Effect of the caspase inhibitor z-VAD-FMK on phosphosites in carfilzomib-treated human MM.1S myeloma cells [1-188 of 377]

MM.1S human myeloma cells were treated for 24 hours with 15 nM of the proteasome inhibitor carfilzomib, either alone or together with 50 µM z-VAD-FMK. z-VAD-FMK is a broad caspase inhibitor that blocks apoptotic protease activity. The comparison shows which carfilzomib-associated phosphorylation events depend on caspase activity.

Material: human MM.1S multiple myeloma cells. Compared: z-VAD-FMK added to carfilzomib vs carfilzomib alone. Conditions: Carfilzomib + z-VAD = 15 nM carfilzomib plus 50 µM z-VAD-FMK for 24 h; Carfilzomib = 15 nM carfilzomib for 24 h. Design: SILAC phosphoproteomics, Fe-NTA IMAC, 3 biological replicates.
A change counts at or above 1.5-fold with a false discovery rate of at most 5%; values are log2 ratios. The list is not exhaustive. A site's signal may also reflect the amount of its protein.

Of 2730 phosphorylation sites compared, 158 were higher and 219 lower in “Carfilzomib + z-VAD” than in “Carfilzomib”.

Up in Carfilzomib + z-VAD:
{"gene": "SRRM2", "site": "S771", "protein id": "Q9UQ35", "protein": "Serine/arginine repetitive matrix protein 2", "log2 ratio": "+2.7"}
{"gene": "OTUD4", "site": "S1023 and/or S1024", "protein id": "Q01804", "protein": "OTU domain-containing protein 4", "log2 ratio": "+2.3"}
{"gene": "AMFR", "site": "S542", "protein id": "Q9UKV5", "protein": "E3 ubiquitin-protein ligase AMFR", "log2 ratio": "+2.2"}
{"gene": "NUP98", "site": "S623", "protein id": "P52948", "protein": "Nuclear pore complex protein Nup98-Nup96", "log2 ratio": "+2.2"}
{"gene": "P4HA2", "site": "S346", "protein id": "O15460", "protein": "Prolyl 4-hydroxylase subunit alpha-2", "log2 ratio": "+2.2"}
{"gene": "PARD3", "site": "S715", "protein id": "Q8TEW0", "protein": "Partitioning defective 3 homolog", "log2 ratio": "+2.1"}
{"gene": "TXLNA", "site": "S515", "protein id": "P40222", "protein": "Alpha-taxilin", "log2 ratio": "+2.1"}
{"gene": "TACC3", "site": "S558", "protein id": "Q9Y6A5", "protein": "Transforming acidic coiled-coil-containing protein 3", "log2 ratio": "+2.0"}
{"gene": "CDK13", "site": "S358 and/or S360", "protein id": "Q14004", "protein": "Cyclin-dependent kinase 13", "log2 ratio": "+1.9"}
{"gene": "MARCKS", "site": "S101", "protein id": "P29966", "protein": "Myristoylated alanine-rich C-kinase substrate", "log2 ratio": "+1.9"}
{"gene": "MAGED2", "site": "S218", "protein id": "Q9UNF1", "protein": "Melanoma-associated antigen D2", "log2 ratio": "+1.9"}
{"gene": "ZCCHC11", "site": "S156", "protein id": "X6R5G7", "protein": "Terminal uridylyltransferase 4", "log2 ratio": "+1.9"}
{"gene": "ARHGAP4", "site": "S930", "protein id": "P98171", "protein": "Rho GTPase-activating protein 4", "log2 ratio": "+1.9"}
{"gene": "PWP1", "site": "S485", "protein id": "Q13610", "protein": "Periodic tryptophan protein 1 homolog", "log2 ratio": "+1.8"}
{"gene": "GPN1", "site": "S314", "protein id": "Q9HCN4", "protein": "GPN-loop GTPase 1", "log2 ratio": "+1.8"}
{"gene": "HLA-C", "site": "S66", "protein id": "P10321", "protein": "HLA class I histocompatibility antigen, C alpha chain", "log2 ratio": "+1.8"}
{"gene": "ATAD2", "site": "S1302", "protein id": "Q6PL18", "protein": "ATPase family AAA domain-containing protein 2", "log2 ratio": "+1.7"}
{"gene": "BAG3", "site": "S377", "protein id": "O95817", "protein": "BAG family molecular chaperone regulator 3", "log2 ratio": "+1.7"}
{"gene": "STMN1", "site": "S63", "protein id": "P16949", "protein": "Stathmin", "log2 ratio": "+1.7"}
{"gene": "ITGB7", "site": "S607", "protein id": "P26010", "protein": "Integrin beta-7", "log2 ratio": "+1.7"}
{"gene": "HNRNPK", "site": "S116", "protein id": "P61978", "protein": "Heterogeneous nuclear ribonucleoprotein K", "log2 ratio": "+1.7"}
{"gene": "POLA1", "site": "S186", "protein id": "P09884", "protein": "DNA polymerase", "log2 ratio": "+1.7"}
{"gene": "UBE2T", "site": "S184", "protein id": "Q9NPD8", "protein": "Ubiquitin-conjugating enzyme E2 T", "log2 ratio": "+1.7"}
{"gene": "CCND2", "site": "T280", "protein id": "P30279", "protein": "G1/S-specific cyclin-D2", "log2 ratio": "+1.6"}
{"gene": "BAG3", "site": "S386", "protein id": "O95817", "protein": "BAG family molecular chaperone regulator 3", "log2 ratio": "+1.6"}
{"gene": "HLA-B", "site": "S66", "protein id": "P01889", "protein": "HLA class I histocompatibility antigen, B alpha chain", "log2 ratio": "+1.6"}
{"gene": "C17orf49", "site": "S106", "protein id": "F8W038", "protein": "Chromosome 17 open reading frame 49", "log2 ratio": "+1.6"}
{"gene": "TBC1D15", "site": "S70", "protein id": "Q8TC07", "protein": "TBC1 domain family member 15", "log2 ratio": "+1.6"}
{"gene": "ARHGAP45", "site": "S592", "protein id": "Q92619", "protein": "Rho GTPase-activating protein 45", "log2 ratio": "+1.5"}
{"gene": "PRDM1", "site": "S516", "protein id": "O75626", "protein": "PR domain zinc finger protein 1", "log2 ratio": "+1.5"}
{"gene": "AHNAK", "site": "S5110", "protein id": "Q09666", "protein": "Neuroblast differentiation-associated protein AHNAK", "log2 ratio": "+1.5"}
{"gene": "EML4", "site": "S200", "protein id": "Q9HC35", "protein": "Echinoderm microtubule-associated protein-like 4", "log2 ratio": "+1.5"}
{"gene": "HUWE1", "site": "T2889", "protein id": "Q7Z6Z7", "protein": "E3 ubiquitin-protein ligase HUWE1", "log2 ratio": "+1.5"}
{"gene": "JUN", "site": "S63", "protein id": "P05412", "protein": "Transcription factor Jun", "log2 ratio": "+1.5"}
{"gene": "VGLL4", "site": "S59", "protein id": "Q14135", "protein": "Transcription cofactor vestigial-like protein 4", "log2 ratio": "+1.5"}
{"gene": "SLC1A4", "site": "S507", "protein id": "P43007", "protein": "Neutral amino acid transporter A", "log2 ratio": "+1.5"}
{"gene": "HSPB1", "site": "S15", "protein id": "P04792", "protein": "Heat shock protein beta-1", "log2 ratio": "+1.5"}
{"gene": "CTNNB1", "site": "S552", "protein id": "P35222", "protein": "Catenin beta-1", "log2 ratio": "+1.4"}
{"gene": "SCRIB", "site": "S1297", "protein id": "A0A0G2JMS7", "protein": "Protein scribble homolog", "log2 ratio": "+1.4"}
{"gene": "HSPB1", "site": "S65", "protein id": "P04792", "protein": "Heat shock protein beta-1", "log2 ratio": "+1.4"}
{"gene": "LRCH3", "site": "S415", "protein id": "Q96II8", "protein": "DISP complex protein LRCH3", "log2 ratio": "+1.4"}
{"gene": "CCDC88B", "site": "S600", "protein id": "A6NC98", "protein": "Coiled-coil domain-containing protein 88B", "log2 ratio": "+1.4"}
{"gene": "OFD1", "site": "S735", "protein id": "O75665", "protein": "Oral-facial-digital syndrome 1 protein", "log2 ratio": "+1.4"}
{"gene": "DYNC1LI1", "site": "T513", "protein id": "Q9Y6G9", "protein": "Cytoplasmic dynein 1 light intermediate chain 1", "log2 ratio": "+1.4"}
{"gene": "SELPLG", "site": "S389", "protein id": "Q14242", "protein": "P-selectin glycoprotein ligand 1", "log2 ratio": "+1.3"}
{"gene": "PRDM2", "site": "S1484", "protein id": "Q13029", "protein": "PR domain zinc finger protein 2", "log2 ratio": "+1.3"}
{"gene": "VIM", "site": "S42", "protein id": "P08670", "protein": "Vimentin", "log2 ratio": "+1.3"}
{"gene": "SEC22B", "site": "S137", "protein id": "O75396", "protein": "Vesicle-trafficking protein SEC22b", "log2 ratio": "+1.3"}
{"gene": "DPF2", "site": "S142", "protein id": "Q92785", "protein": "Zinc finger protein ubi-d4", "log2 ratio": "+1.3"}
{"gene": "RPLP2", "site": "S105", "protein id": "P05387", "protein": "Large ribosomal subunit protein P2", "log2 ratio": "+1.3"}
{"gene": "HSPB1", "site": "S82", "protein id": "P04792", "protein": "Heat shock protein beta-1", "log2 ratio": "+1.3"}
{"gene": "SCAMP3", "site": "S32", "protein id": "O14828", "protein": "Secretory carrier-associated membrane protein 3", "log2 ratio": "+1.3"}
{"gene": "RPLP1", "site": "S104", "protein id": "P05386", "protein": "Large ribosomal subunit protein P1", "log2 ratio": "+1.3"}
{"gene": "MAP4", "site": "S636", "protein id": "P27816", "protein": "Microtubule-associated protein", "log2 ratio": "+1.3"}
{"gene": "IRAG2", "site": "T375", "protein id": "Q12912", "protein": "Inositol 1,4,5-triphosphate receptor associated 2", "log2 ratio": "+1.3"}
{"gene": "CNST", "site": "S293", "protein id": "Q6PJW8", "protein": "Consortin", "log2 ratio": "+1.3"}
{"gene": "RANGAP1", "site": "S428", "protein id": "P46060", "protein": "Ran GTPase-activating protein 1", "log2 ratio": "+1.2"}
{"gene": "DBNL", "site": "S275", "protein id": "Q9UJU6", "protein": "Drebrin-like protein", "log2 ratio": "+1.2"}
{"gene": "TRIM28", "site": "T541", "protein id": "Q13263", "protein": "Transcription intermediary factor 1-beta", "log2 ratio": "+1.2"}
{"gene": "TOMM22", "site": "S15", "protein id": "Q9NS69", "protein": "Mitochondrial import receptor subunit TOM22 homolog", "log2 ratio": "+1.2"}
{"gene": "VIM", "site": "S430", "protein id": "P08670", "protein": "Vimentin", "log2 ratio": "+1.2"}
{"gene": "HMGA1", "site": "S36", "protein id": "P17096", "protein": "High mobility group protein HMG-I/HMG-Y", "log2 ratio": "+1.2"}
{"gene": "ANKRD12", "site": "S1311", "protein id": "Q6UB98", "protein": "Ankyrin repeat domain-containing protein 12", "log2 ratio": "+1.2"}
{"gene": "ZYX", "site": "S267", "protein id": "Q15942", "protein": "Zyxin", "log2 ratio": "+1.2"}
{"gene": "LIPE", "site": "S951", "protein id": "Q05469", "protein": "Hormone-sensitive lipase", "log2 ratio": "+1.2"}
{"gene": "MEF2D", "site": "S121", "protein id": "Q14814", "protein": "Myocyte-specific enhancer factor 2D", "log2 ratio": "+1.2"}
{"gene": "BAG3", "site": "S173", "protein id": "O95817", "protein": "BAG family molecular chaperone regulator 3", "log2 ratio": "+1.2"}
{"gene": "ACIN1", "site": "S825", "protein id": "Q9UKV3", "protein": "Apoptotic chromatin condensation inducer in the nucleus", "log2 ratio": "+1.2"}
{"gene": "GLYR1", "site": "S130", "protein id": "Q49A26", "protein": "Putative oxidoreductase GLYR1", "log2 ratio": "+1.2"}
{"gene": "TOM1", "site": "S462", "protein id": "O60784", "protein": "Target of Myb1 membrane trafficking protein", "log2 ratio": "+1.2"}
{"gene": "VIM", "site": "S419", "protein id": "P08670", "protein": "Vimentin", "log2 ratio": "+1.2"}
{"gene": "RANBP3", "site": "S108", "protein id": "Q9H6Z4", "protein": "Ran-binding protein 3", "log2 ratio": "+1.2"}
{"gene": "PPP1R15A", "site": "S143", "protein id": "O75807", "protein": "Protein phosphatase 1 regulatory subunit 15A", "log2 ratio": "+1.2"}
{"gene": "SLC4A7", "site": "S242", "protein id": "Q9Y6M7", "protein": "Sodium bicarbonate cotransporter 3", "log2 ratio": "+1.2"}
{"gene": "MARCKS", "site": "S118", "protein id": "P29966", "protein": "Myristoylated alanine-rich C-kinase substrate", "log2 ratio": "+1.1"}
{"gene": "NIFK", "site": "S247", "protein id": "Q9BYG3", "protein": "MKI67 FHA domain-interacting nucleolar phosphoprotein", "log2 ratio": "+1.1"}
{"gene": "DDA1", "site": "S33", "protein id": "Q9BW61", "protein": "DET1- and DDB1-associated protein 1", "log2 ratio": "+1.1"}
{"gene": "EIF3J", "site": "T109", "protein id": "O75822", "protein": "Eukaryotic translation initiation factor 3 subunit J", "log2 ratio": "+1.1"}
{"gene": "HDAC9", "site": "S22", "protein id": "Q9UKV0", "protein": "Histone deacetylase 9", "log2 ratio": "+1.1"}
{"gene": "UBXN1", "site": "S200", "protein id": "Q04323", "protein": "UBX domain-containing protein 1", "log2 ratio": "+1.1"}
{"gene": "LMNB1", "site": "T5", "protein id": "P20700", "protein": "Lamin-B1", "log2 ratio": "+1.1"}
{"gene": "MTOR", "site": "T1162", "protein id": "P42345", "protein": "Serine/threonine-protein kinase mTOR", "log2 ratio": "+1.1"}
{"gene": "CAST", "site": "S243", "protein id": "P20810", "protein": "Calpastatin", "log2 ratio": "+1.1"}
{"gene": "C2orf49", "site": "S193", "protein id": "Q9BVC5", "protein": "Ashwin", "log2 ratio": "+1.1"}
{"gene": "UBE2O", "site": "S515", "protein id": "Q9C0C9", "protein": "(E3-independent) E2 ubiquitin-conjugating enzyme", "log2 ratio": "+1.1"}
{"gene": "SMARCAD1", "site": "S79", "protein id": "Q9H4L7", "protein": "SWI/SNF-related matrix-associated actin-dependent regulator of chromatin subfamily A-containing DEAD/H box 1", "log2 ratio": "+1.1"}
{"gene": "SLC4A2", "site": "S113", "protein id": "P04920", "protein": "Anion exchange protein 2", "log2 ratio": "+1.1"}
{"gene": "SVIL", "site": "S245", "protein id": "O95425", "protein": "Supervillin", "log2 ratio": "+1.1"}
{"gene": "CDC37", "site": "S377", "protein id": "Q16543", "protein": "Hsp90 co-chaperone Cdc37", "log2 ratio": "+1.1"}
{"gene": "ZMYND8", "site": "S406", "protein id": "Q9ULU4", "protein": "Protein kinase C-binding protein 1", "log2 ratio": "+1.1"}
{"gene": "C1orf226", "site": "S222 and/or S223", "protein id": "A1L170", "protein": "Uncharacterized protein C1orf226", "log2 ratio": "+1.1"}
{"gene": "CUL4A", "site": "S10", "protein id": "Q13619", "protein": "Cullin-4A", "log2 ratio": "+1.1"}
{"gene": "AFTPH", "site": "S382", "protein id": "Q6ULP2", "protein": "Aftiphilin", "log2 ratio": "+1.0"}
{"gene": "DOCK4", "site": "S1620", "protein id": "Q8N1I0", "protein": "Dedicator of cytokinesis protein 4", "log2 ratio": "+1.0"}

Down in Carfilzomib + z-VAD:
{"gene name": "PALM2AKAP2", "residue": "S979", "accession": "Q9Y2D5", "protein name": "PALM2-AKAP2 fusion protein", "log2 ratio": -4.8}
{"gene name": "MAP7D1", "residue": "S460", "accession": "Q3KQU3", "protein name": "MAP7 domain-containing protein 1", "log2 ratio": -3.6}
{"gene name": "SON", "residue": "S1952", "accession": "P18583", "protein name": "Protein SON", "log2 ratio": -3.6}
{"gene name": "SUB1", "residue": "S17", "accession": "P53999", "protein name": "Activated RNA polymerase II transcriptional coactivator p15", "log2 ratio": -3.4}
{"gene name": "CHERP", "residue": "S815", "accession": "Q8IWX8", "protein name": "Calcium homeostasis endoplasmic reticulum protein", "log2 ratio": -3.3}
{"gene name": "SUB1", "residue": "S15", "accession": "P53999", "protein name": "Activated RNA polymerase II transcriptional coactivator p15", "log2 ratio": -3.2}
{"gene name": "SRRM2", "residue": "T2069", "accession": "Q9UQ35", "protein name": "Serine/arginine repetitive matrix protein 2", "log2 ratio": -3.2}
{"gene name": "SUB1", "residue": "S9", "accession": "P53999", "protein name": "Activated RNA polymerase II transcriptional coactivator p15", "log2 ratio": -3.2}
{"gene name": "TRA2A", "residue": "S20", "accession": "Q13595", "protein name": "Transformer-2 protein homolog alpha", "log2 ratio": -3.2}
{"gene name": "SRRM1", "residue": "S389", "accession": "Q8IYB3", "protein name": "Serine/arginine repetitive matrix protein 1", "log2 ratio": -3.1}
{"gene name": "TCOF1", "residue": "S349", "accession": "Q13428", "protein name": "Treacle protein", "log2 ratio": -3.1}
{"gene name": "SRSF1", "residue": "S238", "accession": "Q07955", "protein name": "Serine/arginine-rich splicing factor 1", "log2 ratio": -3.0}
{"gene name": "NOC2L", "residue": "S56", "accession": "Q9Y3T9", "protein name": "Nucleolar complex protein 2 homolog", "log2 ratio": -3.0}
{"gene name": "NOLC1", "residue": "S169", "accession": "Q14978", "protein name": "Nucleolar and coiled-body phosphoprotein 1", "log2 ratio": -2.9}
{"gene name": "SRSF2", "residue": "S191", "accession": "Q01130", "protein name": "Serine/arginine-rich splicing factor 2", "log2 ratio": -2.9}
{"gene name": "PRP4K", "residue": "S580", "accession": "Q13523", "protein name": "Serine/threonine-protein kinase PRP4 homolog", "log2 ratio": -2.9}
{"gene name": "GBF1", "residue": "S1785", "accession": "Q92538", "protein name": "Golgi-specific brefeldin A-resistance guanine nucleotide exchange factor 1", "log2 ratio": -2.9}
{"gene name": "SRRM2", "residue": "S2046", "accession": "Q9UQ35", "protein name": "Serine/arginine repetitive matrix protein 2", "log2 ratio": -2.9}
{"gene name": "SRRM2", "residue": "S510", "accession": "Q9UQ35", "protein name": "Serine/arginine repetitive matrix protein 2", "log2 ratio": -2.8}
{"gene name": "SUB1", "residue": "S11", "accession": "P53999", "protein name": "Activated RNA polymerase II transcriptional coactivator p15", "log2 ratio": -2.8}
{"gene name": "SRRM1", "residue": "S583", "accession": "Q8IYB3", "protein name": "Serine/arginine repetitive matrix protein 1", "log2 ratio": -2.8}
{"gene name": "SRSF2", "residue": "S208", "accession": "Q01130", "protein name": "Serine/arginine-rich splicing factor 2", "log2 ratio": -2.7}
{"gene name": "SUB1", "residue": "S13", "accession": "P53999", "protein name": "Activated RNA polymerase II transcriptional coactivator p15", "log2 ratio": -2.7}
{"gene name": "DKC1", "residue": "S455", "accession": "O60832", "protein name": "H/ACA ribonucleoprotein complex subunit DKC1", "log2 ratio": -2.7}
{"gene name": "SRRM1", "residue": "S560", "accession": "Q8IYB3", "protein name": "Serine/arginine repetitive matrix protein 1", "log2 ratio": -2.7}
{"gene name": "SRSF2", "residue": "S204", "accession": "Q01130", "protein name": "Serine/arginine-rich splicing factor 2", "log2 ratio": -2.7}
{"gene name": "SRSF2", "residue": "S206", "accession": "Q01130", "protein name": "Serine/arginine-rich splicing factor 2", "log2 ratio": -2.7}
{"gene name": "ZRANB2", "residue": "S280", "accession": "O95218", "protein name": "Zinc finger Ran-binding domain-containing protein 2", "log2 ratio": -2.6}
{"gene name": "SRRM2", "residue": "S954", "accession": "Q9UQ35", "protein name": "Serine/arginine repetitive matrix protein 2", "log2 ratio": -2.6}
{"gene name": "SEC62", "residue": "S307", "accession": "Q99442", "protein name": "Translocation protein SEC62", "log2 ratio": -2.6}
{"gene name": "SRSF11", "residue": "S368 and/or S370", "accession": "Q05519", "protein name": "Serine/arginine-rich splicing factor 11", "log2 ratio": -2.6}
{"gene name": "PSIP1", "residue": "S273", "accession": "O75475", "protein name": "PC4 and SFRS1-interacting protein", "log2 ratio": -2.6}
{"gene name": "HDGFL2", "residue": "S240", "accession": "Q7Z4V5", "protein name": "Hepatoma-derived growth factor-related protein 2", "log2 ratio": -2.6}
{"gene name": "SRRM1", "residue": "S393", "accession": "Q8IYB3", "protein name": "Serine/arginine repetitive matrix protein 1", "log2 ratio": -2.5}
{"gene name": "SRSF7", "residue": "S192", "accession": "Q16629", "protein name": "Serine/arginine-rich splicing factor 7", "log2 ratio": -2.5}
{"gene name": "SON", "residue": "S2013", "accession": "P18583", "protein name": "Protein SON", "log2 ratio": -2.5}
{"gene name": "MYCBP2", "residue": "S2844", "accession": "O75592", "protein name": "E3 ubiquitin-protein ligase MYCBP2", "log2 ratio": -2.5}
{"gene name": "SRSF1", "residue": "S199", "accession": "Q07955", "protein name": "Serine/arginine-rich splicing factor 1", "log2 ratio": -2.5}
{"gene name": "DEK", "residue": "S307", "accession": "P35659", "protein name": "Protein DEK", "log2 ratio": -2.5}
{"gene name": "H2AX", "residue": "S140", "accession": "P16104", "protein name": "Histone H2AX", "log2 ratio": -2.4}
{"gene name": "SRSF7", "residue": "S233", "accession": "Q16629", "protein name": "Serine/arginine-rich splicing factor 7", "log2 ratio": -2.4}
{"gene name": "SRRM2", "residue": "S1893", "accession": "Q9UQ35", "protein name": "Serine/arginine repetitive matrix protein 2", "log2 ratio": -2.4}
{"gene name": "AGFG1", "residue": "S293", "accession": "P52594", "protein name": "Arf-GAP domain and FG repeat-containing protein 1", "log2 ratio": -2.3}
{"gene name": "PRP4K", "residue": "S294", "accession": "Q13523", "protein name": "Serine/threonine-protein kinase PRP4 homolog", "log2 ratio": -2.3}
{"gene name": "SEC62", "residue": "S309", "accession": "Q99442", "protein name": "Translocation protein SEC62", "log2 ratio": -2.3}
{"gene name": "SF3B2", "residue": "S435 and/or S436", "accession": "Q13435", "protein name": "Splicing factor 3B subunit 2", "log2 ratio": -2.3}
{"gene name": "SEC62", "residue": "S313", "accession": "Q99442", "protein name": "Translocation protein SEC62", "log2 ratio": -2.3}
{"gene name": "SRRM2", "residue": "S1694", "accession": "Q9UQ35", "protein name": "Serine/arginine repetitive matrix protein 2", "log2 ratio": -2.3}
{"gene name": "SRSF6", "residue": "S316", "accession": "Q13247", "protein name": "Serine/arginine-rich splicing factor 6", "log2 ratio": -2.3}
{"gene name": "DEK", "residue": "S306", "accession": "P35659", "protein name": "Protein DEK", "log2 ratio": -2.3}
{"gene name": "RNPS1", "residue": "S125", "accession": "Q15287", "protein name": "RNA-binding protein with serine-rich domain 1", "log2 ratio": -2.3}
{"gene name": "H4C1", "residue": "S48", "accession": "P62805", "protein name": "Histone H4", "log2 ratio": -2.3}
{"gene name": "SRRM1", "residue": "S605", "accession": "Q8IYB3", "protein name": "Serine/arginine repetitive matrix protein 1", "log2 ratio": -2.3}
{"gene name": "SUB1", "residue": "S19", "accession": "P53999", "protein name": "Activated RNA polymerase II transcriptional coactivator p15", "log2 ratio": -2.2}
{"gene name": "ARHGEF2", "residue": "S122", "accession": "Q92974", "protein name": "Rho guanine nucleotide exchange factor 2", "log2 ratio": -2.2}
{"gene name": "BIN2", "residue": "S444", "accession": "Q9UBW5", "protein name": "Bridging integrator 2", "log2 ratio": -2.2}
{"gene name": "UTP18", "residue": "S121", "accession": "Q9Y5J1", "protein name": "U3 small nucleolar RNA-associated protein 18 homolog", "log2 ratio": -2.1}
{"gene name": "SRRM1", "residue": "S391", "accession": "Q8IYB3", "protein name": "Serine/arginine repetitive matrix protein 1", "log2 ratio": -2.1}
{"gene name": "PRP4K", "residue": "S578", "accession": "Q13523", "protein name": "Serine/threonine-protein kinase PRP4 homolog", "log2 ratio": -2.1}
{"gene name": "HDAC2", "residue": "S422", "accession": "Q92769", "protein name": "Histone deacetylase 2", "log2 ratio": -2.1}
{"gene name": "SRRM1", "residue": "S756", "accession": "Q8IYB3", "protein name": "Serine/arginine repetitive matrix protein 1", "log2 ratio": -2.1}
{"gene name": "DOCK2", "residue": "S1635", "accession": "Q92608", "protein name": "Dedicator of cytokinesis protein 2", "log2 ratio": -2.0}
{"gene name": "SRRM2", "residue": "S1975", "accession": "Q9UQ35", "protein name": "Serine/arginine repetitive matrix protein 2", "log2 ratio": -2.0}
{"gene name": "SRRM2", "residue": "T848", "accession": "Q9UQ35", "protein name": "Serine/arginine repetitive matrix protein 2", "log2 ratio": -2.0}
{"gene name": "SRRM2", "residue": "S1987", "accession": "Q9UQ35", "protein name": "Serine/arginine repetitive matrix protein 2", "log2 ratio": -1.9}
{"gene name": "PARVB", "residue": "S7", "accession": "Q9HBI1", "protein name": "Beta-parvin", "log2 ratio": -1.9}
{"gene name": "PRP4K", "residue": "S368", "accession": "Q13523", "protein name": "Serine/threonine-protein kinase PRP4 homolog", "log2 ratio": -1.9}
{"gene name": "CENPA", "residue": "S17", "accession": "P49450", "protein name": "Histone H3-like centromeric protein A", "log2 ratio": -1.9}
{"gene name": "SRRM2", "residue": "S353", "accession": "Q9UQ35", "protein name": "Serine/arginine repetitive matrix protein 2", "log2 ratio": -1.9}
{"gene name": "BCKDHA", "residue": "S337", "accession": "P12694", "protein name": "2-oxoisovalerate dehydrogenase subunit alpha, mitochondrial", "log2 ratio": -1.9}
{"gene name": "UBE2O", "residue": "S87 and/or S89", "accession": "Q9C0C9", "protein name": "(E3-independent) E2 ubiquitin-conjugating enzyme", "log2 ratio": -1.8}
{"gene name": "HMGA1", "residue": "S9", "accession": "P17096", "protein name": "High mobility group protein HMG-I/HMG-Y", "log2 ratio": -1.8}
{"gene name": "SRRM2", "residue": "S1864", "accession": "Q9UQ35", "protein name": "Serine/arginine repetitive matrix protein 2", "log2 ratio": -1.8}
{"gene name": "PSIP1", "residue": "S275", "accession": "O75475", "protein name": "PC4 and SFRS1-interacting protein", "log2 ratio": -1.8}
{"gene name": "SRRM2", "residue": "S1693", "accession": "Q9UQ35", "protein name": "Serine/arginine repetitive matrix protein 2", "log2 ratio": -1.7}
{"gene name": "COG5", "residue": "S197", "accession": "Q9UP83", "protein name": "Conserved oligomeric Golgi complex subunit 5", "log2 ratio": -1.7}
{"gene name": "SPTBN1", "residue": "S2358", "accession": "Q01082", "protein name": "Spectrin beta chain, non-erythrocytic 1", "log2 ratio": -1.7}
{"gene name": "RBM14", "residue": "S220", "accession": "Q96PK6", "protein name": "RNA-binding protein 14", "log2 ratio": -1.7}
{"gene name": "SRRM2", "residue": "T1927", "accession": "Q9UQ35", "protein name": "Serine/arginine repetitive matrix protein 2", "log2 ratio": -1.7}
{"gene name": "DDX39A", "residue": "S183", "accession": "O00148", "protein name": "ATP-dependent RNA helicase DDX39A", "log2 ratio": -1.7}
{"gene name": "SMARCC2", "residue": "S302", "accession": "Q8TAQ2", "protein name": "SWI/SNF complex subunit SMARCC2", "log2 ratio": -1.6}
{"gene name": "SGTA", "residue": "T81", "accession": "O43765", "protein name": "Small glutamine-rich tetratricopeptide repeat-containing protein alpha", "log2 ratio": -1.6}
{"gene name": "EIF5B", "residue": "S190", "accession": "O60841", "protein name": "Eukaryotic translation initiation factor 5B", "log2 ratio": -1.6}
{"gene name": "RBM12B", "residue": "S280", "accession": "Q8IXT5", "protein name": "RNA-binding protein 12B", "log2 ratio": -1.6}
{"gene name": "IWS1", "residue": "S420", "accession": "Q96ST2", "protein name": "Protein IWS1 homolog", "log2 ratio": -1.5}
{"gene name": "LSP1", "residue": "S189", "accession": "P33241", "protein name": "Lymphocyte-specific protein 1", "log2 ratio": -1.5}
{"gene name": "XRN2", "residue": "S499", "accession": "Q9H0D6", "protein name": "5'-3' exoribonuclease 2", "log2 ratio": -1.5}
{"gene name": "SRSF1", "residue": "S234", "accession": "Q07955", "protein name": "Serine/arginine-rich splicing factor 1", "log2 ratio": -1.5}
{"gene name": "SRSF7", "residue": "S171", "accession": "Q16629", "protein name": "Serine/arginine-rich splicing factor 7", "log2 ratio": -1.5}
{"gene name": "HNRNPU", "residue": "S59", "accession": "Q00839", "protein name": "Heterogeneous nuclear ribonucleoprotein U", "log2 ratio": -1.4}
{"gene name": "MAP3K1", "residue": "S923", "accession": "Q13233", "protein name": "Mitogen-activated protein kinase kinase kinase 1", "log2 ratio": -1.4}
{"gene name": "NAP1L4", "residue": "S12", "accession": "Q99733", "protein name": "Nucleosome assembly protein 1-like 4", "log2 ratio": -1.4}
{"gene name": "BRF2", "residue": "S385", "accession": "Q9HAW0", "protein name": "Transcription factor IIIB 50 kDa subunit", "log2 ratio": -1.3}
{"gene name": "BCLAF1", "residue": "S153", "accession": "Q9NYF8", "protein name": "Bcl-2-associated transcription factor 1", "log2 ratio": -1.3}

When caspases are blocked, many sites on splicing and RNA-processing proteins are lower, including SRSF1, SRSF2, SRRM1, SRRM2, SON, TRA2A and several sites on SUB1. This suggests part of their phosphorylation under carfilzomib is tied to apoptosis. z-VAD-FMK also inhibits some non-caspase cysteine proteases, so not every change need reflect caspases.